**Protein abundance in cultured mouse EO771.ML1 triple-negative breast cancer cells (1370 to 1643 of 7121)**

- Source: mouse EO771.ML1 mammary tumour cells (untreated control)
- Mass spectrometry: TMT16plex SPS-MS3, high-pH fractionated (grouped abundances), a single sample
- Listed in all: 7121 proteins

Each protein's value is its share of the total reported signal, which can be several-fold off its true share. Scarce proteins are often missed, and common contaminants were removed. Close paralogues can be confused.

| rank | gene | protein id | description | abundance (ppm) |
| --- | --- | --- | --- | --- |
| 1370 | Usp34 | Q6ZQ93 | Ubiquitin carboxyl-terminal hydrolase 34 | 200 |
| 1371 | Ints6 | Q6PCM2 | Integrator complex subunit 6 | 200 |
| 1372 | Golga2 | E9PUQ5 | Golgin subfamily A member 2 | 200 |
| 1373 | Etfb | Q9DCW4 | Electron transfer flavoprotein subunit beta | 200 |
| 1374 | Ccdc93 | Q7TQK5 | Coiled-coil domain-containing protein 93 | 200 |
| 1375 | Chaf1a | Q9QWF0 | Chromatin assembly factor 1 subunit A | 200 |
| 1376 | Cyp20a1 | Q8BKE6 | Cytochrome P450 20A1 | 200 |
| 1377 | Ddx6 | P54823 | Probable ATP-dependent RNA helicase DDX6 | 200 |
| 1378 | Adi1 | Q99JT9 | Acireductone dioxygenase | 200 |
| 1379 | Trim25 | Q5SU71 | E3 ubiquitin/ISG15 ligase TRIM25 | 200 |
| 1380 | Hars2 | Q99KK9 | Histidine--tRNA ligase, mitochondrial | 200 |
| 1381 | Smu1 | Q3UKJ7 | WD40 repeat-containing protein SMU1 | 200 |
| 1382 | Ddx39b | Q9Z1N5 | Spliceosome RNA helicase Ddx39b | 200 |
| 1383 | Gapd | Q6IWE3 | Glyceraldehyde-3-phosphate-dehydrogenase | 200 |
| 1384 | Cdk5rap2 | Q0VGR5 | CDK5 regulatory subunit associated protein 2 | 200 |
| 1385 | Eci1 | P42125 | Enoyl-CoA delta isomerase 1, mitochondrial | 200 |
| 1386 | Zc3h15 | Q3TIV5 | Zinc finger CCCH domain-containing protein 15 | 200 |
| 1387 | Psmd14 | O35593 | 26S proteasome non-ATPase regulatory subunit 14 | 200 |
| 1388 | Nbas | E9Q411 | Neuroblastoma-amplified sequence | 200 |
| 1389 | Zfp800 | B7ZMR9 | MCG12507, isoform CRA_a | 200 |
| 1390 | Nsfl1c | Q9CZ44 | NSFL1 cofactor p47 | 200 |
| 1391 | Hltf | Q6PCN7 | Helicase-like transcription factor | 200 |
| 1392 | Stag1 | F8WHU7 | Cohesin subunit SA-1 | 200 |
| 1393 | Usp4 | A0A0A6YW28 | Ubiquitin carboxyl-terminal hydrolase | 200 |
| 1394 | Armt1 | A6H630 | Damage-control phosphatase ARMT1 | 200 |
| 1395 | Mms19 | Q9D071 | MMS19 nucleotide excision repair protein homolog | 200 |
| 1396 | Srpk1 | Q3UB06 | Protein kinase domain-containing protein | 200 |
| 1397 | Pcf11 | G3X9Z4 | Pre-mRNA cleavage complex 2 protein Pcf11 | 200 |
| 1398 | Dennd4c | A6H8H2 | DENN domain-containing protein 4C | 200 |
| 1399 | Gemin4 | Q6P6L6 | Gem (Nuclear organelle) associated protein 4 | 200 |
| 1400 | Rps24 | Q3TIF8 | 40S ribosomal protein S24 | 200 |
| 1401 | Zc3hc1 | H3BKM2 | Nuclear-interacting partner of ALK | 200 |
| 1402 | Lrp2 | A2ARV4 | Low-density lipoprotein receptor-related protein 2 | 200 |
| 1403 | Slc25a3 | Q3THU8 | Uncharacterized protein | 200 |
| 1404 | Kpna6 | Q4FJZ2 | Importin subunit alpha | 200 |
| 1405 | Nmt1 | O70310 | Glycylpeptide N-tetradecanoyltransferase 1 | 200 |
| 1406 | Hip1 | Q8VD75 | Huntingtin-interacting protein 1 | 200 |
| 1407 | Mat2b | Q99LB6 | Methionine adenosyltransferase 2 subunit beta | 200 |
| 1408 | Zmynd8 | Q8CHB3 | MKIAA1125 protein | 200 |
| 1409 | Mtcl2 | E1U8D0 | Microtubule cross-linking factor 2 | 200 |
| 1410 | Arhgef18 | Q6P9R4 | Rho guanine nucleotide exchange factor 18 | 190 |
| 1411 | Arpc1b | Q3U094 | Actin-related protein 2/3 complex subunit | 190 |
| 1412 | Rragc | Q99K70 | Ras-related GTP-binding protein C | 190 |
| 1413 | Acadvl | P50544 | Very long-chain specific acyl-CoA dehydrogenase, mitochondrial | 190 |
| 1414 | Sec13 | Q9D1M0 | Protein SEC13 homolog | 190 |
| 1415 | Mogs | Q80UM7 | Mannosyl-oligosaccharide glucosidase | 190 |
| 1416 | Copg2 | Q9QXK3 | Coatomer subunit gamma-2 | 190 |
| 1417 | Hook3 | Q8BUK6 | Protein Hook homolog 3 | 190 |
| 1418 | Haus4 | Q8BFT2 | HAUS augmin-like complex subunit 4 | 190 |
| 1419 | Zpr1 | Q62384 | Zinc finger protein ZPR1 | 190 |
| 1420 | Gtse1 | Q542Q3 | G two S phase expressed protein 1, isoform CRA_a | 190 |
| 1421 | Cpne1 | Q8C166 | Copine-1 | 190 |
| 1422 | Pcca | Q3UGC8 | Propionyl-Coenzyme A carboxylase, alpha polypeptide, isoform CRA_b | 190 |
| 1423 | Bag6 | Q9Z1R2 | Large proline-rich protein BAG6 | 190 |
| 1424 | Peak1 | Q69Z38 | Inactive tyrosine-protein kinase PEAK1 | 190 |
| 1425 | Snx1 | Q6NZD2 | Sorting nexin 1 | 190 |
| 1426 | Hadhb | Q99JY0 | Trifunctional enzyme subunit beta, mitochondrial | 190 |
| 1427 | Nav1 | A0A589P973 | Neuron navigator 1 | 190 |
| 1428 | Acaa1a | Q921H8 | 3-ketoacyl-CoA thiolase A, peroxisomal | 190 |
| 1429 | Mrpl15 | Q9CPR5 | Large ribosomal subunit protein uL15m | 190 |
| 1430 | Tubgcp2 | A0A1B0GR08 | Gamma-tubulin complex component | 190 |
| 1431 | Topbp1 | Q6ZQF0 | DNA topoisomerase 2-binding protein 1 | 190 |
| 1432 | Setx | A2AKX3 | Probable helicase senataxin | 190 |
| 1433 | Ldah | Q8BVA5 | Lipid droplet-associated hydrolase | 190 |
| 1434 | Dusp9 | Q7TNL7 | Dual specificity protein phosphatase | 190 |
| 1435 | Uri1 | Q3TLD5 | Unconventional prefoldin RPB5 interactor | 190 |
| 1436 | Rab31 | Q3TXV4 | RAB31, member RAS oncogene family | 190 |
| 1437 | Esyt1 | Q3U7R1 | Extended synaptotagmin-1 | 190 |
| 1438 | Nae1 | Q3UK27 | NEDD8-activating enzyme E1 regulatory subunit | 190 |
| 1439 | Ilkap | Q8R0F6 | Integrin-linked kinase-associated serine/threonine phosphatase 2C | 190 |
| 1440 | Psmb4 | P99026 | Proteasome subunit beta type-4 | 190 |
| 1441 | Nle1 | Q8VEJ4 | Notchless protein homolog 1 | 190 |
| 1442 | Clip2 | Q9Z0H8 | CAP-Gly domain-containing linker protein 2 | 190 |
| 1443 | Ints4 | Q8CIM8 | Integrator complex subunit 4 | 190 |
| 1444 | Nfkb2 | Q9WTK5 | Nuclear factor NF-kappa-B p100 subunit | 190 |
| 1445 | Pik3r4 | Q8VD65 | Phosphoinositide 3-kinase regulatory subunit 4 | 190 |
| 1446 | Sh3kbp1 | Q8R550 | SH3 domain-containing kinase-binding protein 1 | 190 |
| 1447 | Cdc42 | P60766 | Cell division control protein 42 homolog | 190 |
| 1448 | Ncor1 | Q5RIM6 | Nuclear receptor co-repressor 1, isoform CRA_a | 190 |
| 1449 | Sun1 | Q9D666 | SUN domain-containing protein 1 | 190 |
| 1450 | Dap3 | G3X9M0 | 28S ribosomal protein S29, mitochondrial | 190 |
| 1451 | Pdlim2 | Q8R1G6 | PDZ and LIM domain protein 2 | 190 |
| 1452 | Kif2a | P28740 | Kinesin-like protein KIF2A | 190 |
| 1453 | Fanci | Q8K368 | Fanconi anemia group I protein homolog | 190 |
| 1454 | Chordc1 | Q9D1P4 | Cysteine and histidine-rich domain-containing protein 1 | 190 |
| 1455 | Gm7324 | A0A2I3BRL8 | Predicted gene 7324 | 190 |
| 1456 | Flot2 | Q60634 | Flotillin-2 | 190 |
| 1457 | Tmx3 | Q8BXZ1 | Protein disulfide-isomerase TMX3 | 190 |
| 1458 | Dhx16 | G3X8X0 | DEAH (Asp-Glu-Ala-His) box polypeptide 16 | 190 |
| 1459 | Ptpa | P58389 | Serine/threonine-protein phosphatase 2A activator | 190 |
| 1460 | Hnrnpul1 | Q8VDM6 | Heterogeneous nuclear ribonucleoprotein U-like protein 1 | 190 |
| 1461 | Rab6a | Q3U4W5 | RAB6, member RAS oncogene family, isoform CRA_c | 190 |
| 1462 | Snrpd3 | P62320 | Small nuclear ribonucleoprotein Sm D3 | 190 |
| 1463 | Srsf1 | H7BX95 | Serine/arginine-rich-splicing factor 1 | 190 |
| 1464 | Otub1 | Q7TQI3 | Ubiquitin thioesterase OTUB1 | 190 |
| 1465 | Cpsf2 | O35218 | Cleavage and polyadenylation specificity factor subunit 2 | 190 |
| 1466 | Hmbs | P22907 | Porphobilinogen deaminase | 190 |
| 1467 | Pin1 | Q3UTI7 | Peptidyl-prolyl cis-trans isomerase | 190 |
| 1468 | Bcat1 | Q3TJN1 | Branched-chain-amino-acid aminotransferase | 190 |
| 1469 | Ctsl | Q3U5U9 | Uncharacterized protein | 190 |
| 1470 | Cdkn2aip | Q8BI72 | CDKN2A-interacting protein | 190 |
| 1471 | Crnkl1 | P63154 | Crooked neck-like protein 1 | 190 |
| 1472 | Stxbp3 | Q60770 | Syntaxin-binding protein 3 | 190 |
| 1473 | Hprt1 | P00493 | Hypoxanthine-guanine phosphoribosyltransferase | 190 |
| 1474 | Znf280c | Q6P3Y5 | Zinc finger protein 280C | 190 |
| 1475 | Kri1 | F6WIU1 | Protein KRI1 homolog | 190 |
| 1476 | Cttnbp2nl | Q99LJ0 | CTTNBP2 N-terminal-like protein | 190 |
| 1477 | Rock1 | P70335 | Rho-associated protein kinase 1 | 190 |
| 1478 | Trps1 | V9GX74 | Zinc finger transcription factor Trps1 | 190 |
| 1479 | 2310035C23Rik | E9QM90 | RAB11-binding protein RELCH | 190 |
| 1480 | Nfxl1 | E9Q8I7 | Nuclear transcription factor, X-box-binding-like 1 | 190 |
| 1481 | Nt5c3b | Q3UFY7 | 7-methylguanosine phosphate-specific 5'-nucleotidase | 190 |
| 1482 | Ehmt1 | A0A0H2UH19 | Histone-lysine N-methyltransferase EHMT1 | 190 |
| 1483 | Sel1l | J3QJX3 | Protein sel-1 homolog 1 | 190 |
| 1484 | Ndufa9 | A0A0R3P9C8 | NADH dehydrogenase [ubiquinone] 1 alpha subcomplex subunit 9, mitochondrial | 190 |
| 1485 | Nub1 | Q3UYM1 | RIKEN cDNA 6330412F12, isoform CRA_e | 190 |
| 1486 | Gtf3c1 | Q8K284 | General transcription factor 3C polypeptide 1 | 190 |
| 1487 | Napg | Q9CWZ7 | Gamma-soluble NSF attachment protein | 190 |
| 1488 | Wdr33 | Q8K4P0 | pre-mRNA 3' end processing protein WDR33 | 190 |
| 1489 | Lemd3 | E9QP59 | Inner nuclear membrane protein Man1 | 190 |
| 1490 | Rictor | Q6QI06 | Rapamycin-insensitive companion of mTOR | 190 |
| 1491 | Tdrd7 | Q8K1H1 | Tudor domain-containing protein 7 | 190 |
| 1492 | Mapre1 | Q61166 | Microtubule-associated protein RP/EB family member 1 | 190 |
| 1493 | Mtap | Q9CQ65 | S-methyl-5'-thioadenosine phosphorylase | 190 |
| 1494 | Pmpcb | Q9CXT8 | Mitochondrial-processing peptidase subunit beta | 190 |
| 1495 | Arfgap2 | Q99K28 | ADP-ribosylation factor GTPase-activating protein 2 | 190 |
| 1496 | Samm50 | Q8BGH2 | Sorting and assembly machinery component 50 homolog | 190 |
| 1497 | Nuf2 | Q99P69 | Kinetochore protein Nuf2 | 190 |
| 1498 | Rabgef1 | Q9JM13 | Rab5 GDP/GTP exchange factor | 190 |
| 1499 | Col6a1 | Q04857 | Collagen alpha-1(VI) chain | 190 |
| 1500 | Atad3a | Q925I1 | ATPase family AAA domain-containing protein 3A | 190 |
| 1501 | Setd2 | E9Q5F9 | Histone-lysine N-methyltransferase SETD2 | 190 |
| 1502 | Kif1c | E9Q9B0 | Kinesin-like protein KIF1C | 190 |
| 1503 | Mtx2 | Q3TI40 | Uncharacterized protein | 190 |
| 1504 | Taf1 | B1Q2W7 | Transcription initiation factor TFIID subunit | 190 |
| 1505 | Gatad2a | Q8CHY6 | Transcriptional repressor p66 alpha | 190 |
| 1506 | Hdac1 | O09106 | Histone deacetylase 1 | 190 |
| 1507 | Arhgdib | Q61599 | Rho GDP-dissociation inhibitor 2 | 190 |
| 1508 | Abcc4 | B9EKC2 | ATP-binding cassette, sub-family C (CFTR/MRP), member 4 | 180 |
| 1509 | Eed | Q921E6 | Polycomb protein EED | 180 |
| 1510 | Rcn2 | Q3TE95 | Uncharacterized protein | 180 |
| 1511 | 1190005F20Rik | A0A0R4J0U8 | RIKEN cDNA 1190005F20, isoform CRA_a | 180 |
| 1512 | Itga5 | Q80YP5 | Integrin alpha 5 (Fibronectin receptor alpha) | 180 |
| 1513 | Dlat | Q8BMF4 | Dihydrolipoyllysine-residue acetyltransferase component of pyruvate dehydrogenase complex, mitochondrial | 180 |
| 1514 | Ints7 | A0A0R4J0E4 | Integrator complex subunit 7 | 180 |
| 1515 | Stat1 | Q8C3V4 | Signal transducer and activator of transcription | 180 |
| 1516 | Ap2a2 | Q6PEE6 | AP-2 complex subunit alpha | 180 |
| 1517 | Epha2 | Q03145 | Ephrin type-A receptor 2 | 180 |
| 1518 | Qser1 | A0A338P6K9 | Glutamine and serine-rich protein 1 | 180 |
| 1519 | Nol11 | Q8BJW5 | Nucleolar protein 11 | 180 |
| 1520 | Clic4 | Q9QYB1 | Chloride intracellular channel protein 4 | 180 |
| 1521 | LRWD1 | Q8BUI3 | Leucine-rich repeat and WD repeat-containing protein 1 | 180 |
| 1522 | Dnajc8 | A2ALF2 | DnaJ (Hsp40) homolog, subfamily C, member 8 | 180 |
| 1523 | Pxn | F8VQ28 | Paxillin | 180 |
| 1524 | Qrsl1 | Q9CZN8 | Glutamyl-tRNA(Gln) amidotransferase subunit A, mitochondrial | 180 |
| 1525 | Kdm3b | Q6ZPY7 | Lysine-specific demethylase 3B | 180 |
| 1526 | Camsap1 | A0A0A0MQE5 | Calmodulin-regulated spectrin-associated protein 1 | 180 |
| 1527 | Otud4 | B2RRE7 | OTU domain-containing protein 4 | 180 |
| 1528 | Gm20431 | E9PY39 | Predicted gene 20431 | 180 |
| 1529 | Znf622 | Q91VY9 | Cytoplasmic 60S subunit biogenesis factor ZNF622 | 180 |
| 1530 | Kpna3 | O35344 | Importin subunit alpha-4 | 180 |
| 1531 | Ptpn11 | P35235 | Tyrosine-protein phosphatase non-receptor type 11 | 180 |
| 1532 | Fndc3b | A0A0R4J0H8 | Fibronectin type III domain-containing protein 3B | 180 |
| 1533 | Pnp | Q543K9 | Purine nucleoside phosphorylase | 180 |
| 1534 | Ipo8 | Q7TMY7 | Importin-8 | 180 |
| 1535 | Carm1 | Q9WVG6 | Histone-arginine methyltransferase CARM1 | 180 |
| 1536 | Sdcbp | Q3UBE4 | Uncharacterized protein | 180 |
| 1537 | Sgpl1 | Q69ZN1 | MKIAA1252 protein | 180 |
| 1538 | Mlkl | Q9D2Y4 | Mixed lineage kinase domain-like protein | 180 |
| 1539 | Ttll12 | Q3UDE2 | Tubulin--tyrosine ligase-like protein 12 | 180 |
| 1540 | Afap1 | Q80YS6 | Actin filament-associated protein 1 | 180 |
| 1541 | Spdl1 | Q923A2 | Protein Spindly | 180 |
| 1542 | Spr | Q64105 | Sepiapterin reductase | 180 |
| 1543 | Rbm27 | Q5SFM8 | RNA-binding protein 27 | 180 |
| 1544 | Spag5 | Q7TME2 | Sperm-associated antigen 5 | 180 |
| 1545 | Emb | Q3UFK0 | Uncharacterized protein | 180 |
| 1546 | Gtf2e1 | Q9D0D5 | General transcription factor IIE subunit 1 | 180 |
| 1547 | Lima1 | Q9ERG0 | LIM domain and actin-binding protein 1 | 180 |
| 1548 | Itch | Q8C863 | E3 ubiquitin-protein ligase Itchy | 180 |
| 1549 | Tubgcp3 | Q3TAJ6 | Gamma-tubulin complex component | 180 |
| 1550 | Rad21 | Q61550 | Double-strand-break repair protein rad21 homolog | 180 |
| 1551 | Hmox1 | Q3U5H8 | Uncharacterized protein | 180 |
| 1552 | Apbb1ip | B1AYC9 | Amyloid beta (A4) protein-binding, family B, member 1 interacting protein | 180 |
| 1553 | Ankrd28 | Q505D1 | Serine/threonine-protein phosphatase 6 regulatory ankyrin repeat subunit A | 180 |
| 1554 | Rps16 | P14131 | Small ribosomal subunit protein uS9 | 180 |
| 1555 | Acbd3 | Q8BMP6 | Golgi resident protein GCP60 | 180 |
| 1556 | Pbk | Q9JJ78 | Lymphokine-activated killer T-cell-originated protein kinase | 180 |
| 1557 | Cdk9 | Q99J95 | Cyclin-dependent kinase 9 | 180 |
| 1558 | Nip7 | Q9CXK8 | 60S ribosome subunit biogenesis protein NIP7 homolog | 180 |
| 1559 | Pfkm | P47857 | ATP-dependent 6-phosphofructokinase, muscle type | 180 |
| 1560 | Rpl22 | Q4VAG4 | Large ribosomal subunit protein eL22 | 180 |
| 1561 | Psma4 | Q9R1P0 | Proteasome subunit alpha type-4 | 180 |
| 1562 | Espl1 | P60330 | Separin | 180 |
| 1563 | Arf1 | P84078 | ADP-ribosylation factor 1 | 180 |
| 1564 | Nol8 | Q3UHX0 | Nucleolar protein 8 | 180 |
| 1565 | Mecr | Q9DCS3 | Enoyl-[acyl-carrier-protein] reductase, mitochondrial | 180 |
| 1566 | Rpl18 | A0A1B0GQU8 | 60S ribosomal protein L18 | 180 |
| 1567 | Dimt1 | Q9D0D4 | Dimethyladenosine transferase | 180 |
| 1568 | Itm2b | O89051 | Integral membrane protein 2B | 180 |
| 1569 | Smg6 | P61406 | Telomerase-binding protein EST1A | 180 |
| 1570 | Samd9l | E9PX59 | Sterile alpha motif domain-containing protein 9-like | 180 |
| 1571 | Phax | G5E8V8 | Phosphorylated adapter RNA export protein | 180 |
| 1572 | Coro1c | Q3TF74 | Coronin | 180 |
| 1573 | Ikbkb | O88351 | Inhibitor of nuclear factor kappa-B kinase subunit beta | 180 |
| 1574 | Wiz | F6ZBR8 | Protein Wiz | 180 |
| 1575 | Psma7 | Q542H2 | Proteasome subunit alpha type | 180 |
| 1576 | Slc25a13 | Q8C140 | Uncharacterized protein | 180 |
| 1577 | Etfdh | Q921G7 | Electron transfer flavoprotein-ubiquinone oxidoreductase, mitochondrial | 180 |
| 1578 | Ube2l3 | Q561N4 | E2 ubiquitin-conjugating enzyme | 180 |
| 1579 | Utp3 | Q9JI13 | Something about silencing protein 10 | 180 |
| 1580 | Thoc3 | Q8VE80 | THO complex subunit 3 | 180 |
| 1581 | Ncapd3 | A0EQY3 | Condensin-2 complex subunit D3 | 180 |
| 1582 | Cycs | P62897 | Cytochrome c, somatic | 180 |
| 1583 | Eif3j2 | Q66JS6 | Eukaryotic translation initiation factor 3 subunit J-B | 180 |
| 1584 | Mrpl46 | Q9EQI8 | Large ribosomal subunit protein mL46 | 180 |
| 1585 | Cdc23 | Q8BGZ4 | Cell division cycle protein 23 homolog | 180 |
| 1586 | Haus3 | Q8QZX2 | HAUS augmin-like complex subunit 3 | 180 |
| 1587 | Triobp | Q99KW3 | TRIO and F-actin-binding protein | 180 |
| 1588 | Ncoa3 | A2A468 | Nuclear receptor coactivator | 180 |
| 1589 | Irf2bp2 | E9Q1P8 | Interferon regulatory factor 2-binding protein 2 | 180 |
| 1590 | Pip4k2c | Q91XU3 | Phosphatidylinositol 5-phosphate 4-kinase type-2 gamma | 180 |
| 1591 | Khdrbs1 | Q60749 | KH domain-containing, RNA-binding, signal transduction-associated protein 1 | 180 |
| 1592 | Krr1 | Q8BGA5 | KRR1 small subunit processome component homolog | 180 |
| 1593 | Tex10 | Q3URQ0 | Testis-expressed protein 10 | 180 |
| 1594 | Anxa11 | P97384 | Annexin A11 | 180 |
| 1595 | Eif6 | Q3UA13 | Eukaryotic translation initiation factor 6 | 180 |
| 1596 | Kras | P32883 | GTPase KRas | 180 |
| 1597 | Arid4a | F8VPQ2 | AT-rich interactive domain-containing protein 4A | 180 |
| 1598 | Cog3 | Q8CI04 | Conserved oligomeric Golgi complex subunit 3 | 180 |
| 1599 | Skic3 | F8VPK0 | Superkiller complex protein 3 | 180 |
| 1600 | Dnajc10 | Q9DC23 | DnaJ homolog subfamily C member 10 | 180 |
| 1601 | Armc6 | Q8BNU0 | Armadillo repeat-containing protein 6 | 180 |
| 1602 | Fam98b | Q80VD1 | Protein FAM98B | 180 |
| 1603 | Dlgap5 | Q3UGF9 | Uncharacterized protein | 180 |
| 1604 | Uap1 | Q91YN5 | UDP-N-acetylhexosamine pyrophosphorylase | 180 |
| 1605 | Mrps7 | Q80X85 | Small ribosomal subunit protein uS7m | 180 |
| 1606 | Map4k4 | A0A0A6YWR8 | Mitogen-activated protein kinase kinase kinase kinase 4 | 180 |
| 1607 | Cul4a | Q3TCH7 | Cullin-4A | 180 |
| 1608 | Eno3 | P21550 | Beta-enolase | 180 |
| 1609 | Cbx3 | Q9DCC5 | Cbx3 protein | 180 |
| 1610 | Nfrkb | Q6PIJ4 | Nuclear factor related to kappa-B-binding protein | 180 |
| 1611 | Ezh2 | D3Z774 | Histone-lysine N-methyltransferase EZH2 | 170 |
| 1612 | Rheb | Q921J2 | GTP-binding protein Rheb | 170 |
| 1613 | Ppwd1 | Q8CEC6 | Peptidylprolyl isomerase domain and WD repeat-containing protein 1 | 170 |
| 1614 | Snap29 | Q9ERB0 | Synaptosomal-associated protein 29 | 170 |
| 1615 | Dip2b | Q3UH60 | Disco-interacting protein 2 homolog B | 170 |
| 1616 | Scaf8 | Q6DID3 | SR-related and CTD-associated factor 8 | 170 |
| 1617 | Dock10 | Q8BZN6 | Dedicator of cytokinesis protein 10 | 170 |
| 1618 | Ahcyl1 | Q80SW1 | S-adenosylhomocysteine hydrolase-like protein 1 | 170 |
| 1619 | Uqcrc2 | Q9DB77 | Cytochrome b-c1 complex subunit 2, mitochondrial | 170 |
| 1620 | Gpt2 | Q8BGT5 | Alanine aminotransferase 2 | 170 |
| 1621 | Parn | A0A0R4J0P6 | Poly(A)-specific ribonuclease PARN | 170 |
| 1622 | Yy1 | Q00899 | Transcriptional repressor protein YY1 | 170 |
| 1623 | Csnk1a1 | Q3U772 | Protein kinase domain-containing protein | 170 |
| 1624 | Clpp | Q3UGW4 | ATP-dependent Clp protease proteolytic subunit | 170 |
| 1625 | Hspa1b | P17879 | Heat shock 70 kDa protein 1B | 170 |
| 1626 | Thumpd3 | P97770 | tRNA (guanine(6)-N(2))-methyltransferase THUMP3 | 170 |
| 1627 | Lman2 | Q9DBH5 | Vesicular integral-membrane protein VIP36 | 170 |
| 1628 | Sdad1 | A0A0J9YV20 | Protein SDA1 | 170 |
| 1629 | Taok1 | B2RX66 | non-specific serine/threonine protein kinase | 170 |
| 1630 | Cpd | O89001 | Carboxypeptidase D | 170 |
| 1631 | Ppp1r21 | Q3TDD9 | Protein phosphatase 1 regulatory subunit 21 | 170 |
| 1632 | Fkbp9 | Q9Z247 | Peptidyl-prolyl cis-trans isomerase FKBP9 | 170 |
| 1633 | Tlk2 | O55047 | Serine/threonine-protein kinase tousled-like 2 | 170 |
| 1634 | Srgap3 | F8VPQ4 | SLIT-ROBO Rho GTPase-activating protein 3 | 170 |
| 1635 | Inppl1 | Q6P549 | Phosphatidylinositol 3,4,5-trisphosphate 5-phosphatase 2 | 170 |
| 1636 | Ddx41 | Q91VN6 | Probable ATP-dependent RNA helicase DDX41 | 170 |
| 1637 | Brix1 | Q9DCA5 | Ribosome biogenesis protein BRX1 homolog | 170 |
| 1638 | Cdc40 | Q9DC48 | Pre-mRNA-processing factor 17 | 170 |
| 1639 | Rbm34 | Q8C5L7 | RNA-binding protein 34 | 170 |
| 1640 | Stat6 | P52633 | Signal transducer and transcription activator 6 | 170 |
| 1641 | Actr1a | P61164 | Alpha-centractin | 170 |
| 1642 | Bag3 | A6H663 | BCL2-associated athanogene 3 | 170 |
| 1643 | Bcat2 | Q3ULU3 | Branched-chain-amino-acid aminotransferase | 170 |